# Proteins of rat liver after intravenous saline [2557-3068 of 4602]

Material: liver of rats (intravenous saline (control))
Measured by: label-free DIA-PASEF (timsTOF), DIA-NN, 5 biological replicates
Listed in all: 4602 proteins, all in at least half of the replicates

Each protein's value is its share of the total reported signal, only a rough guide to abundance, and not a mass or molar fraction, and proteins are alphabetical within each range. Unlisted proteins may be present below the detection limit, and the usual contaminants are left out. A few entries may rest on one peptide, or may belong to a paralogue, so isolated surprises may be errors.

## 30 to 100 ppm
gene name,accession,description
Agps,Q9EQR2,"Alkyldihydroxyacetonephosphate synthase, peroxisomal"
Apip,Apip,
Araf,P14056,Serine/threonine-protein kinase A-Raf
Arl3,P37996,ADP-ribosylation factor-like protein 3
Atp2b1,P11505,Plasma membrane calcium-transporting ATPase 1
Atxn10,Q9ER24,Ataxin-10
Babam2,Q6P7Q1,BRISC and BRCA1-A complex member 2
C4bpa,Q63514,C4b-binding protein alpha chain
Cd151,Q9QZA6,CD151 antigen
Cops3,Q68FW9,COP9 signalosome complex subunit 3
Ctr9,Ctr9,
Cyb5b,P04166,Cytochrome b5 type B
Dctn4,Q9QUR2,Dynactin subunit 4
Ddx4,Q64060,Probable ATP-dependent RNA helicase DDX4
Ddx46,Q62780,Probable ATP-dependent RNA helicase DDX46
Depdc7,Q4QR86,DEP domain-containing protein 7
Dpt,Dpt,
Drg1,Drg1,
Dtd1,Dtd1,
Ebpl,Ebpl,
Echdc1,Q6AYG5,Ethylmalonyl-CoA decarboxylase
Emc4,Emc4,
Eml2,Q6P6T4,Echinoderm microtubule-associated protein-like 2
ENSRNOG00000057943,ENSRNOG00000057943,
Exoc8,O54924,Exocyst complex component 8
F7,Q8K3U6,Coagulation factor VII
Fbxo7,Q68FS3,F-box only protein 7
Galk2,Q5XIG6,N-acetylgalactosamine kinase
Hebp1,Hebp1,
Impg2,P70628,Interphotoreceptor matrix proteoglycan 2
Jagn1,Q4KM64,Protein jagunal homolog 1
LOC103690164,LOC103690164,
Lrsam1,Lrsam1,
Mapk15,Q9Z2A6,Mitogen-activated protein kinase 15
Mib1,Mib1,
Mical3,Mical3,
Mon2,Mon2,
Mrpl53,Mrpl53,
Mrps15,Q5XI37,Small ribosomal subunit protein uS15m
Mrps23,Mrps23,
Mtmr6,A0A0G2JXT6,"Phosphatidylinositol-3,5-bisphosphate 3-phosphatase MTMR6"
Nadsyn1,Q812E8,Glutamine-dependent NAD(+) synthetase
Nae1,Q9Z1A5,NEDD8-activating enzyme E1 regulatory subunit
Nek7,D3ZBE5,Serine/threonine-protein kinase Nek7
Nt5c,Nt5c,
Nudc,Q63525,Nuclear migration protein nudC
Optn,Q8R5M4,Optineurin
Parp9,Parp9,
Pex6,P54777,Peroxisomal ATPase PEX6
Pik3cb,Q9Z1L0,"Phosphatidylinositol 4,5-bisphosphate 3-kinase catalytic subunit beta isoform"
Plbd1,Q5U2V4,Phospholipase B-like 1
Plcb1,P10687,"1-phosphatidylinositol 4,5-bisphosphate phosphodiesterase beta-1"
Ppp2r5d,Ppp2r5d,
Psme4,Psme4,
Pter,Q63530,N-acetyltaurine hydrolase
Ptk2,O35346,Focal adhesion kinase 1
Ptpn23,O88902,Tyrosine-protein phosphatase non-receptor type 23
Pygb,P53534,"Glycogen phosphorylase, brain form"
Rab38,Rab38,
Rpia,Rpia,
Samhd1,Samhd1,
Scarb1,P97943,Scavenger receptor class B member 1
Selenof,Q923V8,Selenoprotein F
Sf3b6,Sf3b6,
Sirt2,Q5RJQ4,NAD-dependent protein deacetylase sirtuin-2
Smpd1,Smpd1,
Snrnp200,F1LNJ2,U5 small nuclear ribonucleoprotein 200 kDa helicase
Srp14,Srp14,
Stard5,Stard5,
Synj1,Q62910,Synaptojanin-1
Tbrg4,Q5M9G9,FAST kinase domain-containing protein 4
Tcea1,Q4KLL0,Transcription elongation factor A protein 1
Tfam,Q91ZW1,"Transcription factor A, mitochondrial"
Top1,Q9WUL0,DNA topoisomerase 1
Tpd52,Tpd52,
Trappc12,Trappc12,
Trappc13,Q5M887,Trafficking protein particle complex subunit 13
Ube2j1,Ube2j1,
Xpnpep2,Q99MA2,Xaa-Pro aminopeptidase 2
Zc3hav1,Q8K3Y6,Zinc finger CCCH-type antiviral protein 1

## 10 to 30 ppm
gene,accession,description
Aamdc,Aamdc,
Abhd2,Abhd2,
Acap2,Q5FVC7,"Arf-GAP with coiled-coil, ANK repeat and PH domain-containing protein 2"
Acbd5,A0FKI7,Acyl-CoA-binding domain-containing protein 5
Accs,Accs,
Acot9,Acot9,
Actl6a,Actl6a,
Actr1a,P85515,Alpha-centractin
Adra1b,P15823,Alpha-1B adrenergic receptor
Afg3l1,Afg3l1,
Aftph,Aftph,
Agk,Agk,
Akt2,P47197,RAC-beta serine/threonine-protein kinase
Alkbh5,D3ZKD3,RNA demethylase ALKBH5
Ank1,Ank1,
Arf5,P84083,ADP-ribosylation factor 5
Arhgef12,Arhgef12,
Arl1,P61212,ADP-ribosylation factor-like protein 1
Atp6v1f,P50408,V-type proton ATPase subunit F
Atp6v1h,Atp6v1h,
Atpaf2,Atpaf2,
Atrn,Q99J86,Attractin
Avil,Q9WU06,Advillin
Bag6,Q6MG49,Large proline-rich protein BAG6
Banf1,Q9R1T1,Barrier-to-autointegration factor
Bclaf1,Bclaf1,
Bcs1l,Bcs1l,
Bet1,Q62896,BET1 homolog
Bet1l,O35152,BET1-like protein
Birc6,Birc6,
Bloc1s4,Bloc1s4,
Borcs7,Borcs7,
Btf3,Btf3,
C1s,Q6P6T1,Complement C1s subcomponent
C4,P08649,Complement C4
C5,P08650,Complement C5
C8g,C8g,
Capza2,Q3T1K5,F-actin-capping protein subunit alpha-2
Cbfb,Cbfb,
Cbx1,Cbx1,
Cd38,Q64244,ADP-ribosyl cyclase/cyclic ADP-ribose hydrolase 1
Cd59,P27274,CD59 glycoprotein
Cdc42ep1,A1A5P0,Cdc42 effector protein 1
Cdh1,Q9R0T4,Cadherin-1
Cdipt,P70500,CDP-diacylglycerol--inositol 3-phosphatidyltransferase
Cebpa,P05554,CCAAT/enhancer-binding protein alpha
Cfdp1,Q75UQ2,Craniofacial development protein 1
Cggbp1,Cggbp1,
Cgnl1,Cgnl1,
Cherp,Cherp,
Ckap4,Ckap4,
Clasp2,Q99JD4,CLIP-associating protein 2
Clptm1l,Clptm1l,
Clybl,Q5I0K3,"Citramalyl-CoA lyase, mitochondrial"
Cops6,Cops6,
Coq7,Q63619,"NADPH-dependent 3-demethoxyubiquinone 3-hydroxylase, mitochondrial"
Cotl1,B0BNA5,Coactosin-like protein
Cpd,Q9JHW1,Carboxypeptidase D
Cst3,P14841,Cystatin-C
Ctps1,Ctps1,
Cul1,Cul1,
Cuta,Q6MGD0,Protein CutA
Cutc,Cutc,
Cxcl12,Cxcl12,
Cygb,Q921A4,Cytoglobin
Cyp4b1,P15129,Cytochrome P450 4B1
Dag1,Dag1,
Dap3,Dap3,
Dcaf8,Q5U2M6,DDB1- and CUL4-associated factor 8
Dctn6,Dctn6,
Ddah2,Q6MG60,Putative hydrolase DDAH2
Ddhd2,Ddhd2,
Ddo,D3ZDM7,D-aspartate oxidase
Ddx39a,Q5U216,ATP-dependent RNA helicase DDX39A
Ddx3x,Ddx3x,
Dhx32,Dhx32,
Dmac2l,Q5XIM4,"ATP synthase subunit s, mitochondrial"
Dnajc10,Q498R3,DnaJ homolog subfamily C member 10
Dohh,Q5PPJ4,Deoxyhypusine hydroxylase
Dpep1,P31430,Dipeptidase 1
Dph5,Dph5,
Dpp9,Dpp9,
Dsc2,Dsc2,
Dtnb,P84060,Dystrobrevin beta
Dync1i2,Q62871,Cytoplasmic dynein 1 intermediate chain 2
Ecpas,Ecpas,
Ecsit,Q5XIC2,"Evolutionarily conserved signaling intermediate in Toll pathway, mitochondrial"
Edf1,P69736,Endothelial differentiation-related factor 1
Eef1e1,Eef1e1,
Efhd2,Q4FZY0,EF-hand domain-containing protein D2
Eif2b2,Q62818,Translation initiation factor eIF2B subunit beta
Eif2b4,Q63186,Translation initiation factor eIF2B subunit delta
Eif3j,A0JPM9,Eukaryotic translation initiation factor 3 subunit J
Eif4a3,Q3B8Q2,Eukaryotic initiation factor 4A-III
Eif4ebp1,Q62622,Eukaryotic translation initiation factor 4E-binding protein 1
Elmo3,Q499U2,Engulfment and cell motility protein 3
Eloa,Q63187,Elongin-A
Elp1,Q8VHU4,Elongator complex protein 1
Emilin1,Emilin1,
Engase,Engase,
Enoph1,Q5PPH0,Enolase-phosphatase E1
ENSRNOG00000002423,ENSRNOG00000002423,
ENSRNOG00000003949,ENSRNOG00000003949,
ENSRNOG00000005366,ENSRNOG00000005366,
ENSRNOG00000028545,ENSRNOG00000028545,
ENSRNOG00000032424,ENSRNOG00000032424,
ENSRNOG00000034190,ENSRNOG00000034190,
ENSRNOG00000057826,ENSRNOG00000057826,
ENSRNOG00000057981,ENSRNOG00000057981,
Epb41l5,Q5FVG2,Band 4.1-like protein 5
Eps15l1,Eps15l1,
Etfrf1,Etfrf1,
Evi5,Evi5,
Fat1,Fat1,
Fbxo4,Fbxo4,
Fcer1g,P20411,High affinity immunoglobulin epsilon receptor subunit gamma
Fcho2,D3ZYR1,F-BAR domain only protein 2
Fermt3,Fermt3,
Fgd4,O88387,"FYVE, RhoGEF and PH domain-containing protein 4"
Fgfr3,Fgfr3,
Fkbp15,Fkbp15,
Fkbp9,Q66H94,Peptidyl-prolyl cis-trans isomerase FKBP9
Flnc,D3ZHA0,Filamin-C
Fmc1,Q4G012,Protein FMC1 homolog
Fnta,Q04631,Protein farnesyltransferase/geranylgeranyltransferase type-1 subunit alpha
Fntb,Q02293,Protein farnesyltransferase subunit beta
Foxred1,Foxred1,
Fut8,Q6EV76,"Alpha-(1,6)-fucosyltransferase"
Fxr2,Fxr2,
Gadd45gip1,Q5XJW2,Large ribosomal subunit protein mL64
Galnt1,Q10473,Polypeptide N-acetylgalactosaminyltransferase 1
Galnt2,Galnt2,
Gcc1,Gcc1,
Gcc2,D3ZZL9,GRIP and coiled-coil domain-containing protein 2
Ggt5,Q9QWE9,Glutathione hydrolase 5 proenzyme
Gla,Gla,
Glmp,Q68FV6,Glycosylated lysosomal membrane protein
Glyr1,Q5RKH0,Cytokine-like nuclear factor N-PAC
Gna11,Q9JID2,Guanine nucleotide-binding protein subunit alpha-11
Golga5,Q3ZU82,Golgin subfamily A member 5
Golm1,Golm1,
Gpd1l,Gpd1l,
Gpx3,P23764,Glutathione peroxidase 3
Grb7,Q9QZC5,Growth factor receptor-bound protein 7
Gtf2e1,Gtf2e1,
Gucy1b1,P20595,Guanylate cyclase soluble subunit beta-1
Habp4,A1L1K8,Intracellular hyaluronan-binding protein 4
Hbs1l,Q6AXM7,HBS1-like protein
Hcfc1,D3ZN95,Host cell factor 1
Hcls1,Hcls1,
Hdac2,Hdac2,
Hdhd2,Q6AYR6,Haloacid dehalogenase-like hydrolase domain-containing protein 2
Herpud1,Herpud1,
Hexim1,Q5M9G1,Protein HEXIM1
Hmgn5,B4F777,High mobility group nucleosome-binding domain-containing protein 5
Hmox1,P06762,Heme oxygenase 1
Hook1,Hook1,
Hpgds,O35543,Hematopoietic prostaglandin D synthase
Hsd3b7,O35048,3 beta-hydroxysteroid dehydrogenase type 7
Htatip2,B0BNF8,Protein HTATIP2
Hyal1,Q76HN1,Hyaluronidase-1
Idi1,O35760,Isopentenyl-diphosphate Delta-isomerase 1
Igfals,P35859,Insulin-like growth factor-binding protein complex acid labile subunit
Ilf2,Q7TP98,Interleukin enhancer-binding factor 2
Inf2,Inf2,
Ipo9,Ipo9,
Itsn2,Itsn2,
Jak1,Jak1,
Kank1,Kank1,
Kdm1a,Kdm1a,
Kif13a,Kif13a,
Klhl25,Q4KLM4,Kelch-like protein 25
Klhl40,Klhl40,
Lage3,Lage3,
Lamtor4,Lamtor4,
Larp4b,Larp4b,
Ldah,Q5HZX7,Lipid droplet-associated hydrolase
Lman2l,Lman2l,
Lmcd1,Lmcd1,
LOC100360095,LOC100360095,Urinary protein 4
LOC100911130,LOC100911130,
LOC100912478,LOC100912478,
LOC103694855,LOC103694855,
LOC108348180,LOC108348180,
LOC685067,LOC685067,
LOC688286,LOC688286,
Lpcat3,Q5FVN0,Lysophospholipid acyltransferase 5
Lsm2,Lsm2,
Lsm3,Lsm3,
Lsm8,Lsm8,
Lum,P51886,Lumican
Lyrm7,B4F7A1,Complex III assembly factor LYRM7
Man1a2,Man1a2,
Man2c1,P21139,Alpha-mannosidase 2C1
Manba,Q4FZV0,Beta-mannosidase
Mapre3,Q5XIT1,Microtubule-associated protein RP/EB family member 3
Mcam,Q9EPF2,Cell surface glycoprotein MUC18
Mcrip2,Mcrip2,
Me2,Me2,
Mgmt,P24528,Methylated-DNA--protein-cysteine methyltransferase
Micu2,Q99P63,"Calcium uptake protein 2, mitochondrial"
Mindy3,Mindy3,
Mkrn1,Mkrn1,
Mlst8,Q9Z2K5,Target of rapamycin complex subunit LST8
Mlxipl,Q8VIP2,Carbohydrate-responsive element-binding protein
Mob2,Mob2,
Mocs2,Q6AY59,Molybdopterin synthase catalytic subunit
Mon1a,Mon1a,
Mospd2,Mospd2,
Mrpl15,Mrpl15,
Mrpl16,Q5M818,Large ribosomal subunit protein uL16m
Mrpl27,Mrpl27,
Mrpl47,Mrpl47,
Mrps25,Q4QR80,Small ribosomal subunit protein mS25
Mrps27,Mrps27,
Mrps34,Mrps34,
Msmo1,O35532,Methylsterol monooxygenase 1
Msrb1,Q52KJ8,Methionine-R-sulfoxide reductase B1
Mst1,Mst1,
Msto1,Msto1,
Mta2,Mta2,
Mtus1,Q6IMY1,Microtubule-associated tumor suppressor 1 homolog
Myo18a,D3ZFD0,Unconventional myosin-XVIIIa
Myo1b,Q05096,Unconventional myosin-Ib
Myo1d,Q63357,Unconventional myosin-Id
Nanp,Q5M969,N-acylneuraminate-9-phosphatase
Nap1l4,Q5U2Z3,Nucleosome assembly protein 1-like 4
Nck1,Nck1,
Nck2,Nck2,
Ncor1,Q9WUB5,Nuclear receptor corepressor 1
Necap1,P69682,Adaptin ear-binding coat-associated protein 1
Nfu1,Nfu1,
Ngef,Q5BKC9,Ephexin-1
Niban1,Q9ESN0,Protein Niban 1
Nmi,Nmi,
Nmnat1,Nmnat1,
Nmnat3,Nmnat3,
Nolc1,P41777,Nucleolar and coiled-body phosphoprotein 1
Nptn,P97546,Neuroplastin
Nqo2,Q6AY80,Ribosyldihydronicotinamide dehydrogenase [quinone]
Nras,Q04970,GTPase NRas
Ntan1,Ntan1,
Nubp2,Q68FS1,Cytosolic Fe-S cluster assembly factor NUBP2
Nudt19,Q6AYD9,Acyl-coenzyme A diphosphatase NUDT19
Nudt21,Q4KM65,Cleavage and polyadenylation specificity factor subunit 5
Nufip2,Nufip2,
Nup155,P37199,Nuclear pore complex protein Nup155
Nup210,P11654,Nuclear pore membrane glycoprotein 210
Odr4,Odr4,
Ogfod3,Q5M843,2-oxoglutarate and iron-dependent oxygenase domain-containing protein 3
Oxsr1,A0A8I5ZNK2,Serine/threonine-protein kinase OSR1
P3h1,Q9R1J8,Prolyl 3-hydroxylase 1
Pak2,Q64303,Serine/threonine-protein kinase PAK 2
Paqr7,Paqr7,
Parp1,P27008,Poly [ADP-ribose] polymerase 1
Parp3,Parp3,
Pawr,Q62627,PRKC apoptosis WT1 regulator protein
Pcbd2,Pcbd2,
Pdcd10,Q6NX65,Programmed cell death protein 10
Pdp2,O88484,"[Pyruvate dehydrogenase [acetyl-transferring]]-phosphatase 2, mitochondrial"
Pdxp,Q8VD52,Chronophin
Pelo,Q5XIP1,Protein pelota homolog
Pex11b,Pex11b,
Pex3,Q9JJK4,Peroxisomal biogenesis factor 3
Pgam5,Q562B5,"Serine/threonine-protein phosphatase PGAM5, mitochondrial"
Phkb,Phkb,
Phkg2,P31325,"Phosphorylase b kinase gamma catalytic chain, liver/testis isoform"
Pi4ka,O08662,Phosphatidylinositol 4-kinase alpha
Picalm,O55012,Phosphatidylinositol-binding clathrin assembly protein
Piezo2,Piezo2,
Pigs,Q5XI31,GPI-anchor transamidase component PIGS
Pik3r1,Q63787,Phosphatidylinositol 3-kinase regulatory subunit alpha
Pisd,D3ZAW2,"Phosphatidylserine decarboxylase proenzyme, mitochondrial"
Plcb3,Q99JE6,"1-phosphatidylinositol 4,5-bisphosphate phosphodiesterase beta-3"
Pld1,P70496,Phospholipase D1
Plekhf2,Plekhf2,
Plin2,Plin2,
Plrg1,Q9WUC8,Pleiotropic regulator 1
Pml,Pml,
Polr2i,Polr2i,
Ppme1,Q4FZT2,Protein phosphatase methylesterase 1
Ppp1ca,P62138,Serine/threonine-protein phosphatase PP1-alpha catalytic subunit
Ppp1r2,P50411,Protein phosphatase inhibitor 2
Ppp2r5a,Ppp2r5a,
Ppp2r5e,Ppp2r5e,
Ppp4c,Q5BJ92,Serine/threonine-protein phosphatase 4 catalytic subunit
Prkci,F1M7Y5,Protein kinase C iota type
Prpf4,Prpf4,
Prpf40a,Prpf40a,
Prpf6,A1A5S1,Pre-mRNA-processing factor 6
Prph,P21807,Peripherin
Prrc2a,Q6MG48,Protein PRRC2A
Prune1,Q6AYG3,Exopolyphosphatase PRUNE1
Pstpip2,Pstpip2,
Pus7,Pus7,
Rab22a,Rab22a,
Rab5b,Rab5b,
Rab5c,Rab5c,
Rabggta,Q08602,Geranylgeranyl transferase type-2 subunit alpha
Rad50,Q9JIL8,DNA repair protein RAD50
Rae1,Q3SWS8,mRNA export factor
Ralb,P36860,Ras-related protein Ral-B
Ramac,Ramac,
Rbm8a,Q27W01,RNA-binding protein 8A
Rbpms,A0A8I6G705,RNA-binding protein with multiple splicing
Rcbtb2,Q6P798,RCC1 and BTB domain-containing protein 2
Rdh13,Rdh13,
Reep3,Reep3,
Relch,Relch,
RGD1305350,RGD1305350,
RGD1305807,RGD1305807,
RGD:1311739,RGD:1311739,
Rnf114,Q6J2U6,E3 ubiquitin-protein ligase RNF114
Rnf126,Rnf126,
Rnf13,Q66HG0,E3 ubiquitin-protein ligase RNF13
Rnf181,Q6AXU4,E3 ubiquitin-protein ligase RNF181
Rnf213,Rnf213,
Romo1,Romo1,
Rpa2,Q63528,Replication protein A 32 kDa subunit
Rragc,Rragc,
Rras2,Rras2,
Rrm1,Rrm1,
Rtraf,Rtraf,
Ruvbl1,P60123,RuvB-like 1
Saraf,Q6AYN2,Store-operated calcium entry-associated regulatory factor
Sart3,Sart3,
Scamp4,Q9ET20,Secretory carrier-associated membrane protein 4
Sco1,Sco1,
Scrib,Scrib,
Sdf2,Sdf2,
Sec11c,Q9WTR7,Signal peptidase complex catalytic subunit SEC11C
Sema4g,Sema4g,
Sept4,Sept4,
Serpinb9,Serpinb9,
Serpind1,Q64268,Heparin cofactor 2
Sf1,Sf1,
Sf3a2,Q6AXT8,Splicing factor 3A subunit 2
Sik3,Sik3,
Skp1,Q6PEC4,S-phase kinase-associated protein 1
Slc16a1,P53987,Monocarboxylate transporter 1
Slc25a21,Q99JD3,Mitochondrial 2-oxodicarboxylate carrier
Slc25a4,Q05962,ADP/ATP translocase 1
Slc25a42,P0C546,Mitochondrial coenzyme A transporter SLC25A42
Slc25a44,Slc25a44,
Slc27a1,P97849,Long-chain fatty acid transport protein 1
Slc27a4,Slc27a4,
Slc31a1,Q9JK41,High affinity copper uptake protein 1
Slc44a2,B4F795,Choline transporter-like protein 2
Slk,O08815,STE20-like serine/threonine-protein kinase
Smc1a,Q9Z1M9,Structural maintenance of chromosomes protein 1A
Smoc1,Smoc1,
Snap29,Q9Z2P6,Synaptosomal-associated protein 29
Snapin,P60192,SNARE-associated protein Snapin
Snu13,P55770,NHP2-like protein 1
Snx1,Q99N27,Sorting nexin-1
Sorbs3,Sorbs3,
Sos1,Sos1,
Sox6,A0A0G2JTZ2,Transcription factor SOX-6
Spart,Spart,
Spryd4,Q4FZT8,SPRY domain-containing protein 4
Srr,Q76EQ0,Serine racemase
Srsf4,Srsf4,
Stard4,Stard4,
Stat5b,P52632,Signal transducer and activator of transcription 5B
Stk38,Stk38,
Strip1,Strip1,
Strn3,P58405,Striatin-3
Stxbp2,Q62753,Syntaxin-binding protein 2
Stxbp3,Stxbp3,
Sumf1,Sumf1,
Susd2,Susd2,
Syn2,Q63537,Synapsin-2
Syvn1,Syvn1,
Tapbpl,Tapbpl,
Tbc1d17,Tbc1d17,
Tbce,Q5FVQ9,Tubulin-specific chaperone E
Tcirg1,Tcirg1,
Thtpa,Q8CGV7,Thiamine-triphosphatase
Timmdc1,Q6AY94,"Complex I assembly factor TIMMDC1, mitochondrial"
Tmem106b,Q6AYA5,Transmembrane protein 106B
Tmem43,Q5XIP9,Transmembrane protein 43
Tmx1,Tmx1,
Tnpo1,Tnpo1,
Tnpo3,Tnpo3,
Tns2,Tns2,
Tor1a,Q68G38,Torsin-1A
Tpst1,Q3KR92,Protein-tyrosine sulfotransferase 1
Traf6,B5DF45,TNF receptor-associated factor 6
Trappc8,Trappc8,
Trim5,Trim5,
Triobp,Triobp,
Trip10,P97531,Cdc42-interacting protein 4
Trip11,Trip11,
Trmt10c,Q5U2R4,tRNA methyltransferase 10 homolog C
Tstd1,Tstd1,
Tut4,Tut4,
Tyw1,Tyw1,
U2af2,U2af2,
Ube2d2,P62839,Ubiquitin-conjugating enzyme E2 D2
Ube2o,Ube2o,
Ube2q1,Ube2q1,
Ube3a,Ube3a,
Ube3c,Ube3c,
Ugt1a5,Q64638,UDP-glucuronosyltransferase 1A5
Ugt2b10,Ugt2b10,
Uhrf1bp1l,Uhrf1bp1l,
Usp10,Q3KR59,Ubiquitin carboxyl-terminal hydrolase 10
Usp19,Q6J1Y9,Ubiquitin carboxyl-terminal hydrolase 19
Usp38,Usp38,
Usp4,B2GUZ1,Ubiquitin carboxyl-terminal hydrolase 4
Vamp7,Q9JHW5,Vesicle-associated membrane protein 7
Vcpip1,Q8CF97,Deubiquitinating protein VCPIP1
Vill,Vill,
Vipas39,Q5PQN6,Spermatogenesis-defective protein 39 homolog
Vps11,Vps11,
Vps36,P0C0A2,Vacuolar protein-sorting-associated protein 36
Vta1,Vta1,
Vwf,Q62935,von Willebrand factor
Wdfy1,Wdfy1,
Wdr11,Wdr11,
Wdr20,Wdr20,
Wdr61,Wdr61,
Wdr74,Wdr74,
Wdtc1,Wdtc1,
Wnk2,Wnk2,
Ybx3,Q62764,Y-box-binding protein 3
Zfp617,Zfp617,
Zfp706,Zfp706,
Znf672,Q642B2,Zinc finger protein 672
Zranb2,O35986,Zinc finger Ran-binding domain-containing protein 2
Zw10,Q4V8C2,Centromere/kinetochore protein zw10 homolog
Zzef1,Zzef1,